Labeo rohita ROHU_018650 (Amine oxidase)

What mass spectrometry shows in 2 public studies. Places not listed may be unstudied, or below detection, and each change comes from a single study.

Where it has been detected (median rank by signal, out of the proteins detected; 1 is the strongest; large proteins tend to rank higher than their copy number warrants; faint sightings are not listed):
kidney [rank 80 of 820 (1 study)]
intestine [rank 150 of 2000 (1 study)]
kidney (Labeo rohita with Edwardsiella tarda) [rank 90 of 660 (1 study)]